**Protein abundance in undifferentiated human induced pluripotent stem cells (1 to 323 of 8095)**

Human induced pluripotent stem cells (hiPSCs) were grown undifferentiated and their whole-cell proteome was profiled by deep peptide fractionation and label-free mass spectrometry. These cells were the starting population for making neurons by forced expression of the transcription factor NGN2.

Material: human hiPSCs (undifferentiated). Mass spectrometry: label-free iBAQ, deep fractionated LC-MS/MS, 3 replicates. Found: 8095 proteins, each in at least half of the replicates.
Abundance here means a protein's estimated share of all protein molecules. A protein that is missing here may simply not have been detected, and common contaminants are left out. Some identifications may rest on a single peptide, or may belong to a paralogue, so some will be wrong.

1. Actin, cytoplasmic 2 (ACTG1) [4%]
2. Histone H4 (H4C1) [3.3%]
3. Elongation factor 1-alpha 1 (EEF1A1) [2.2%]
4. Glyceraldehyde-3-phosphate dehydrogenase (GAPDH) [2%]
5. Heat shock cognate 71 kDa protein (HSPA8) [2%]
6. Heat shock protein HSP 90-alpha (HSP90AA1) [1.6%]
7. Tubulin alpha-1C chain (TUBA1C) [1.6%]
8. Histone H2A type 2-A (H2AC18) [1.5%]
9. Heat shock protein HSP 90-beta (HSP90AB1) [1.4%]
10. Histone H2B type 1-K (H2BC12) [1.2%]
11. L-lactate dehydrogenase B chain (LDHB) [1%]
12. Elongation factor 2 (EEF2) [0.85%]
13. Alpha-enolase (ENO1) [0.84%]
14. Tubulin beta-2A chain (TUBB2A) [0.8%]
15. Peroxiredoxin-1 (PRDX1) [0.77%]
16. Histone H3.1 (H3C1) [0.75%]
17. Histone H1.3 (H1-3) [0.7%]
18. 60 kDa heat shock protein, mitochondrial (HSPD1) [0.67%]
19. Fatty acid synthase (FASN) [0.62%]
20. Filamin-A (FLNA) [0.55%]
21. 14-3-3 protein epsilon (YWHAE) [0.53%]
22. Endoplasmic reticulum chaperone BiP (HSPA5) [0.45%]
23. Tubulin beta chain (TUBB) [0.45%]
24. Nucleolin (NCL) [0.44%]
25. Transketolase (TKT) [0.43%]
26. Pyruvate kinase PKM (PKM) [0.43%]
27. Heterogeneous nuclear ribonucleoprotein U (HNRNPU) [0.39%]
28. Cofilin-1 (CFL1) [0.38%]
29. Heterogeneous nuclear ribonucleoproteins A2/B1 (HNRNPA2B1) [0.38%]
30. Peptidyl-prolyl cis-trans isomerase A (PPIA) [0.36%]
31. Ubiquitin carboxyl-terminal hydrolase isozyme L1 (UCHL1) [0.35%]
32. Heterogeneous nuclear ribonucleoprotein A1 (HNRNPA1) [0.35%]
33. Heat shock protein 75 kDa, mitochondrial (TRAP1) [0.34%]
34. Endoplasmin (HSP90B1) [0.34%]
35. Heterogeneous nuclear ribonucleoproteins C1/C2 (HNRNPC) [0.33%]
36. Eukaryotic initiation factor 4A-I (EIF4A1) [0.33%]
37. Myosin-10 (MYH10) [0.33%]
38. Heterogeneous nuclear ribonucleoprotein K (HNRNPK) [0.31%]
39. Vinculin (VCL) [0.31%]
40. Triosephosphate isomerase (TPI1) [0.29%]
41. Small ribosomal subunit protein uS2 (RPSA) [0.28%]
42. Heterogeneous nuclear ribonucleoprotein M (HNRNPM) [0.28%]
43. D-3-phosphoglycerate dehydrogenase (PHGDH) [0.28%]
44. Nuclear autoantigenic sperm protein (NASP) [0.28%]
45. Protein disulfide-isomerase A3 (PDIA3) [0.28%]
46. Fructose-bisphosphate aldolase A (ALDOA) [0.27%]
47. Nucleoside diphosphate kinase A (NME1) [0.26%]
48. ATP synthase F(1) complex subunit alpha, mitochondrial (ATP5F1A) [0.26%]
49. Small ribosomal subunit protein uS3 (RPS3) [0.25%]
50. Clathrin heavy chain 1 (CLTC) [0.25%]
51. Profilin-1 (PFN1) [0.24%]
52. DNA-dependent protein kinase catalytic subunit (PRKDC) [0.24%]
53. 10 kDa heat shock protein, mitochondrial (HSPE1) [0.24%]
54. X-ray repair cross-complementing protein 6 (XRCC6) [0.24%]
55. Small ribosomal subunit protein eS1 (RPS3A) [0.24%]
56. Large ribosomal subunit protein uL30 (RPL7) [0.23%]
57. Large ribosomal subunit protein uL14 (RPL23) [0.23%]
58. Serpin H1 (SERPINH1) [0.23%]
59. Nucleophosmin (NPM1) [0.23%]
60. Myosin-9 (MYH9) [0.23%]
61. Stress-70 protein, mitochondrial (HSPA9) [0.22%]
62. Probable ATP-dependent RNA helicase DDX5 (DDX5) [0.22%]
63. Probable ATP-dependent RNA helicase DDX52 (DDX52) [0.22%]
64. Small ribosomal subunit protein uS10 (RPS20) [0.22%]
65. Protein SET (SET) [0.21%]
66. Dihydropyrimidinase-related protein 2 (DPYSL2) [0.21%]
67. Transitional endoplasmic reticulum ATPase (VCP) [0.21%]
68. 14-3-3 protein zeta/delta (YWHAZ) [0.21%]
69. High mobility group protein B1 (HMGB1) [0.21%]
70. Actin, aortic smooth muscle (ACTA2) [0.2%]
71. Phosphoglycerate kinase 1 (PGK1) [0.2%]
72. Keratin, type II cytoskeletal 8 (KRT8) [0.2%]
73. T-complex protein 1 subunit theta (CCT8) [0.2%]
74. Small ribosomal subunit protein RACK1 (RACK1) [0.2%]
75. Long-chain fatty acid transport protein 3 (SLC27A3) [0.19%]
76. Splicing factor, proline- and glutamine-rich (SFPQ) [0.19%]
77. Poly [ADP-ribose] polymerase 1 (PARP1) [0.19%]
78. Adenosylhomocysteinase (AHCY) [0.19%]
79. Large ribosomal subunit protein uL11 (RPL12) [0.18%]
80. Cytoplasmic dynein 1 heavy chain 1 (DYNC1H1) [0.18%]
81. UTP--glucose-1-phosphate uridylyltransferase (UGP2) [0.18%]
82. Small ribosomal subunit protein uS5 (RPS2) [0.18%]
83. Heterogeneous nuclear ribonucleoprotein H (HNRNPH1) [0.18%]
84. Transcription intermediary factor 1-beta (TRIM28) [0.18%]
85. X-ray repair cross-complementing protein 5 (XRCC5) [0.18%]
86. Lamin-B1 (LMNB1) [0.18%]
87. Small ribosomal subunit protein eS25 (RPS25) [0.17%]
88. Heterogeneous nuclear ribonucleoprotein D-like (HNRNPDL) [0.17%]
89. T-complex protein 1 subunit gamma (CCT3) [0.17%]
90. Spectrin beta chain, non-erythrocytic 1 (SPTBN1) [0.17%]
91. Large ribosomal subunit protein eL8 (RPL7A) [0.17%]
92. Phosphoglycerate mutase 1 (PGAM1) [0.17%]
93. Large ribosomal subunit protein uL18 (RPL5) [0.17%]
94. Large ribosomal subunit protein uL1 (RPL10A) [0.17%]
95. Leucine-rich PPR motif-containing protein, mitochondrial (LRPPRC) [0.16%]
96. Small ribosomal subunit protein uS4 (RPS9) [0.16%]
97. ATP synthase F(1) complex subunit beta, mitochondrial (ATP5F1B) [0.16%]
98. ATP-dependent RNA helicase A (DHX9) [0.16%]
99. Spectrin alpha chain, non-erythrocytic 1 (SPTAN1) [0.16%]
100. T-complex protein 1 subunit epsilon (CCT5) [0.16%]
101. Interleukin enhancer-binding factor 3 (ILF3) [0.16%]
102. T-complex protein 1 subunit beta (CCT2) [0.16%]
103. Non-POU domain-containing octamer-binding protein (NONO) [0.16%]
104. Large ribosomal subunit protein P2 (RPLP2) [0.16%]
105. Elongation factor 1-gamma (EEF1G) [0.15%]
106. 6-phosphogluconate dehydrogenase, decarboxylating (PGD) [0.15%]
107. Calmodulin-3 (CALM3) [0.15%]
108. Tropomyosin alpha-1 chain (TPM1) [0.15%]
109. Insulin-like growth factor 2 mRNA-binding protein 1 (IGF2BP1) [0.15%]
110. Poly(rC)-binding protein 1 (PCBP1) [0.15%]
111. Ubiquitin-ribosomal protein eS31 fusion protein (RPS27A) [0.15%]
112. L-lactate dehydrogenase A chain (LDHA) [0.15%]
113. Alpha-1B-glycoprotein (A1BG) [0.15%]
114. Heat shock 70 kDa protein 4 (HSPA4) [0.15%]
115. Heterogeneous nuclear ribonucleoprotein D0 (HNRNPD) [0.15%]
116. Alpha-actinin-4 (ACTN4) [0.15%]
117. Dihydropyrimidinase-related protein 3 (DPYSL3) [0.15%]
118. Bifunctional phosphoribosylaminoimidazole carboxylase/phosphoribosylaminoimidazole succinocarboxamide synthetase (PAICS) [0.14%]
119. Large ribosomal subunit protein uL2 (RPL8) [0.14%]
120. Glutathione S-transferase P (GSTP1) [0.14%]
121. C-1-tetrahydrofolate synthase, cytoplasmic (MTHFD1) [0.14%]
122. Small ribosomal subunit protein uS17 (RPS11) [0.14%]
123. LINE-1 type transposase domain-containing protein 1 (L1TD1) [0.14%]
124. Small ribosomal subunit protein eS8 (RPS8) [0.13%]
125. Large ribosomal subunit protein uL10 (RPLP0) [0.13%]
126. Small ribosomal subunit protein uS9 (RPS16) [0.13%]
127. Afamin (AFM) [0.13%]
128. Peptidyl-prolyl cis-trans isomerase FKBP4 (FKBP4) [0.13%]
129. T-complex protein 1 subunit alpha (TCP1) [0.13%]
130. Beta-enolase (ENO3) [0.13%]
131. GTP-binding nuclear protein Ran (RAN) [0.13%]
132. Hydroxymethylglutaryl-CoA synthase, cytoplasmic (HMGCS1) [0.13%]
133. Protein lin-28 homolog A (LIN28A) [0.13%]
134. Protein RCC2 (RCC2) [0.13%]
135. WD repeat-containing protein 1 (WDR1) [0.13%]
136. Small ribosomal subunit protein eS12 (RPS12) [0.13%]
137. T-complex protein 1 subunit delta (CCT4) [0.13%]
138. Stress-induced-phosphoprotein 1 (STIP1) [0.13%]
139. Small ribosomal subunit protein eS4, X isoform (RPS4X) [0.12%]
140. Small ribosomal subunit protein eS19 (RPS19) [0.12%]
141. Importin subunit alpha-1 (KPNA2) [0.12%]
142. Large ribosomal subunit protein eL13 (RPL13) [0.12%]
143. ATP-citrate synthase (ACLY) [0.12%]
144. Acidic leucine-rich nuclear phosphoprotein 32 family member A (ANP32A) [0.12%]
145. ADP/ATP translocase 3 (SLC25A6) [0.12%]
146. Keratin, type I cytoskeletal 18 (KRT18) [0.12%]
147. Matrin-3 (MATR3) [0.12%]
148. T-complex protein 1 subunit eta (CCT7) [0.12%]
149. Exportin-2 (CSE1L) [0.12%]
150. Phosphatidylethanolamine-binding protein 1 (PEBP1) [0.12%]
151. T-complex protein 1 subunit zeta (CCT6A) [0.12%]
152. Isocitrate dehydrogenase [NADP] cytoplasmic (IDH1) [0.12%]
153. Protein disulfide-isomerase (P4HB) [0.12%]
154. Phosphoserine aminotransferase (PSAT1) [0.12%]
155. RNA-binding motif protein, X chromosome (RBMX) [0.11%]
156. Moesin (MSN) [0.11%]
157. Importin subunit beta-1 (KPNB1) [0.11%]
158. Heterogeneous nuclear ribonucleoprotein Q (SYNCRIP) [0.11%]
159. Calponin-2 (CNN2) [0.11%]
160. Small ribosomal subunit protein uS8 (RPS15A) [0.11%]
161. Heterogeneous nuclear ribonucleoprotein A3 (HNRNPA3) [0.11%]
162. Spliceosome RNA helicase DDX39B (DDX39B) [0.11%]
163. Large ribosomal subunit protein uL3 (RPL3) [0.11%]
164. Protein disulfide-isomerase A4 (PDIA4) [0.11%]
165. Eukaryotic translation initiation factor 5A-1 (EIF5A) [0.11%]
166. Polyadenylate-binding protein 1 (PABPC1) [0.11%]
167. Calreticulin (CALR) [0.11%]
168. Bifunctional purine biosynthesis protein ATIC (ATIC) [0.11%]
169. Proliferating cell nuclear antigen (PCNA) [0.11%]
170. Parkinson disease protein 7 (PARK7) [0.11%]
171. Small ribosomal subunit protein uS15 (RPS13) [0.11%]
172. DNA replication licensing factor MCM4 (MCM4) [0.11%]
173. Large ribosomal subunit protein uL13 (RPL13A) [0.11%]
174. Heterogeneous nuclear ribonucleoprotein L (HNRNPL) [0.11%]
175. DNA replication licensing factor MCM3 (MCM3) [0.11%]
176. Malate dehydrogenase, mitochondrial (MDH2) [0.1%]
177. Large ribosomal subunit protein eL30 (RPL30) [0.1%]
178. Bifunctional glutamate/proline--tRNA ligase (EPRS1) [0.1%]
179. RNA-binding protein FUS (FUS) [0.1%]
180. Far upstream element-binding protein 2 (KHSRP) [0.1%]
181. Tubulin-like protein alpha-4B (TUBA4B) [0.1%]
182. Eukaryotic translation initiation factor 3 subunit A (EIF3A) [0.1%]
183. Polyadenylate-binding protein 4 (PABPC4) [0.1%]
184. Large ribosomal subunit protein eL27 (RPL27) [0.099%]
185. Rab GDP dissociation inhibitor beta (GDI2) [0.099%]
186. Far upstream element-binding protein 1 (FUBP1) [0.098%]
187. Laminin subunit alpha-5 (LAMA5) [0.098%]
188. Alpha-actinin-1 (ACTN1) [0.097%]
189. Vimentin (VIM) [0.097%]
190. Macrophage migration inhibitory factor (MIF) [0.095%]
191. 14-3-3 protein theta (YWHAQ) [0.095%]
192. Large ribosomal subunit protein uL24 (RPL26) [0.095%]
193. Large ribosomal subunit protein eL22 (RPL22) [0.094%]
194. Proliferation-associated protein 2G4 (PA2G4) [0.094%]
195. DNA replication licensing factor MCM5 (MCM5) [0.093%]
196. Protein arginine N-methyltransferase 1 (PRMT1) [0.093%]
197. Ubiquitin-like modifier-activating enzyme 1 (UBA1) [0.092%]
198. Importin-5 (IPO5) [0.092%]
199. Serine/threonine-protein phosphatase 2A 65 kDa regulatory subunit A alpha isoform (PPP2R1A) [0.092%]
200. Annexin A5 (ANXA5) [0.091%]
201. DNA replication licensing factor MCM6 (MCM6) [0.089%]
202. Threonine--tRNA ligase 1, cytoplasmic (TARS1) [0.088%]
203. DNA replication licensing factor MCM7 (MCM7) [0.087%]
204. 26S proteasome non-ATPase regulatory subunit 2 (PSMD2) [0.087%]
205. Large ribosomal subunit protein eL18 (RPL18) [0.086%]
206. Peroxiredoxin-6 (PRDX6) [0.086%]
207. Interleukin enhancer-binding factor 2 (ILF2) [0.085%]
208. Heat shock protein 105 kDa (HSPH1) [0.085%]
209. Elongation factor 1-delta (EEF1D) [0.084%]
210. Probable ATP-dependent RNA helicase DDX17 (DDX17) [0.084%]
211. Peroxiredoxin-2 (PRDX2) [0.084%]
212. Stathmin (STMN1) [0.084%]
213. Myosin light polypeptide 6 (MYL6) [0.083%]
214. Ezrin (EZR) [0.083%]
215. Alanine--tRNA ligase, cytoplasmic (AARS1) [0.083%]
216. Small ribosomal subunit protein eS7 (RPS7) [0.083%]
217. Cellular retinoic acid-binding protein 1 (CRABP1) [0.083%]
218. TP53-binding protein 1 (TP53BP1) [0.083%]
219. Drebrin (DBN1) [0.082%]
220. Large ribosomal subunit protein uL4 (RPL4) [0.082%]
221. Small ribosomal subunit protein uS13 (RPS18) [0.082%]
222. Myosin light chain 6B (MYL6B) [0.081%]
223. Transaldolase (TALDO1) [0.081%]
224. Glucose-6-phosphate isomerase (GPI) [0.08%]
225. Trifunctional purine biosynthetic protein adenosine-3 (GART) [0.08%]
226. Small ribosomal subunit protein eS17 (RPS17) [0.08%]
227. Malate dehydrogenase, cytoplasmic (MDH1) [0.08%]
228. Histone H2B type 1-J (H2BC11) [0.079%]
229. Small ribosomal subunit protein eS27 (RPS27) [0.079%]
230. Staphylococcal nuclease domain-containing protein 1 (SND1) [0.079%]
231. SERPINE1 mRNA-binding protein 1 (SERBP1) [0.078%]
232. Lupus La protein (SSB) [0.078%]
233. Serine/arginine-rich splicing factor 1 (SRSF1) [0.078%]
234. Filamin-B (FLNB) [0.078%]
235. Large ribosomal subunit protein eL38 (RPL38) [0.078%]
236. Adenylyl cyclase-associated protein 1 (CAP1) [0.077%]
237. RuvB-like 2 (RUVBL2) [0.077%]
238. Peptidyl-prolyl cis-trans isomerase B (PPIB) [0.077%]
239. 14-3-3 protein eta (YWHAH) [0.076%]
240. Inosine-5'-monophosphate dehydrogenase 2 (IMPDH2) [0.076%]
241. Small ribosomal subunit protein eS6 (RPS6) [0.076%]
242. General transcription factor II-I (GTF2I) [0.076%]
243. Multifunctional protein CAD (CAD) [0.076%]
244. Tyrosine--tRNA ligase, cytoplasmic (YARS1) [0.075%]
245. Tropomyosin alpha-3 chain (TPM3) [0.075%]
246. Fascin (FSCN1) [0.074%]
247. Isoleucine--tRNA ligase, cytoplasmic (IARS1) [0.073%]
248. Large ribosomal subunit protein eL6 (RPL6) [0.073%]
249. Large ribosomal subunit protein eL31 (RPL31) [0.073%]
250. Polypyrimidine tract-binding protein 1 (PTBP1) [0.073%]
251. Hypoxia up-regulated protein 1 (HYOU1) [0.073%]
252. Splicing factor 3B subunit 3 (SF3B3) [0.072%]
253. Cullin-associated NEDD8-dissociated protein 1 (CAND1) [0.072%]
254. Leucine--tRNA ligase, cytoplasmic (LARS1) [0.072%]
255. Neutral alpha-glucosidase AB (GANAB) [0.071%]
256. Eukaryotic initiation factor 4A-III (EIF4A3) [0.071%]
257. U5 small nuclear ribonucleoprotein 200 kDa helicase (SNRNP200) [0.07%]
258. Talin-1 (TLN1) [0.069%]
259. Basigin (BSG) [0.069%]
260. Pre-mRNA-processing-splicing factor 8 (PRPF8) [0.067%]
261. Tubulin-specific chaperone A (TBCA) [0.066%]
262. DNA mismatch repair protein Msh2 (MSH2) [0.066%]
263. Aspartate--tRNA ligase, cytoplasmic (DARS1) [0.065%]
264. Serine-threonine kinase receptor-associated protein (STRAP) [0.065%]
265. Eukaryotic translation initiation factor 4 gamma 1 (EIF4G1) [0.065%]
266. Tropomyosin alpha-4 chain (TPM4) [0.065%]
267. Hexokinase-1 (HK1) [0.065%]
268. Eukaryotic translation initiation factor 2 subunit 3 (EIF2S3) [0.064%]
269. Aldo-keto reductase family 1 member B1 (AKR1B1) [0.064%]
270. Large ribosomal subunit protein uL6 (RPL9) [0.063%]
271. Splicing factor 3B subunit 1 (SF3B1) [0.063%]
272. Nucleoprotein TPR (TPR) [0.063%]
273. Elongation factor Tu, mitochondrial (TUFM) [0.063%]
274. DNA topoisomerase 2-alpha (TOP2A) [0.063%]
275. Ras GTPase-activating-like protein IQGAP1 (IQGAP1) [0.063%]
276. Sodium/potassium-transporting ATPase subunit alpha-3 (ATP1A3) [0.062%]
277. Small ribosomal subunit protein eS10 (RPS10) [0.062%]
278. Insulin-like growth factor 2 mRNA-binding protein 3 (IGF2BP3) [0.061%]
279. Eukaryotic initiation factor 4A-II (EIF4A2) [0.061%]
280. DNA replication licensing factor MCM2 (MCM2) [0.061%]
281. Calcyclin-binding protein (CACYBP) [0.061%]
282. Eukaryotic translation initiation factor 3 subunit C-like protein (EIF3CL) [0.061%]
283. Small ribosomal subunit protein uS11 (RPS14) [0.06%]
284. DNA damage-binding protein 1 (DDB1) [0.06%]
285. Phosphoribosylformylglycinamidine synthase (PFAS) [0.06%]
286. Proteasome subunit alpha type-6 (PSMA6) [0.06%]
287. Prohibitin-2 (PHB2) [0.06%]
288. ATP-dependent RNA helicase DDX3X (DDX3X) [0.059%]
289. Protein disulfide-isomerase A6 (PDIA6) [0.059%]
290. Large ribosomal subunit protein uL29 (RPL35) [0.059%]
291. RuvB-like 1 (RUVBL1) [0.059%]
292. High mobility group protein HMG-I/HMG-Y (HMGA1) [0.059%]
293. Large ribosomal subunit protein uL22 (RPL17) [0.059%]
294. Non-selective voltage-gated ion channel VDAC2 (VDAC2) [0.059%]
295. Cytosolic non-specific dipeptidase (CNDP2) [0.058%]
296. S-adenosylmethionine synthase isoform type-2 (MAT2A) [0.058%]
297. Translationally-controlled tumor protein (TPT1) [0.058%]
298. Histone-binding protein RBBP4 (RBBP4) [0.058%]
299. Hsc70-interacting protein (ST13) [0.058%]
300. Nuclear migration protein nudC (NUDC) [0.058%]
301. Coatomer subunit alpha (COPA) [0.057%]
302. 26S proteasome non-ATPase regulatory subunit 3 (PSMD3) [0.057%]
303. Heat shock 70 kDa protein 1B (HSPA1B) [0.056%]
304. Serine hydroxymethyltransferase, mitochondrial (SHMT2) [0.056%]
305. Eukaryotic translation initiation factor 3 subunit E (EIF3E) [0.056%]
306. Chloride intracellular channel protein 1 (CLIC1) [0.056%]
307. Tubulin beta-4B chain (TUBB4B) [0.056%]
308. Peroxisomal multifunctional enzyme type 2 (HSD17B4) [0.056%]
309. Prostaglandin E synthase 3 (PTGES3) [0.056%]
310. Microtubule-associated protein RP/EB family member 1 (MAPRE1) [0.056%]
311. Poly(rC)-binding protein 2 (PCBP2) [0.056%]
312. Ras GTPase-activating protein-binding protein 1 (G3BP1) [0.055%]
313. E3 ubiquitin-protein ligase HUWE1 (HUWE1) [0.055%]
314. Lactoylglutathione lyase (GLO1) [0.055%]
315. Caprin-1 (CAPRIN1) [0.055%]
316. Lysine--tRNA ligase (KARS1) [0.055%]
317. Large ribosomal subunit protein uL15 (RPL27A) [0.055%]
318. Microtubule-associated protein 4 (MAP4) [0.054%]
319. Nascent polypeptide-associated complex subunit alpha, muscle-specific form (NACA) [0.054%]
320. Y-box-binding protein 3 (YBX3) [0.054%]
321. Microtubule-actin cross-linking factor 1, isoforms 1/2/3/4/5 (MACF1) [0.054%]
322. GMP synthase [glutamine-hydrolyzing] (GMPS) [0.054%]
323. 26S proteasome regulatory subunit 4 (PSMC1) [0.054%]

Cytoskeletal actin and tubulin, histones, translation factors, glycolytic enzymes and chaperones dominate the top of the list, as expected for a rapidly dividing cell. Fatty acid synthase (FASN) and the serine-synthesis enzyme PHGDH rank among the most abundant proteins, in line with the anabolic metabolism of pluripotent cells. The replicates are separate culture batches from a single iPSC line, not cells from different individuals.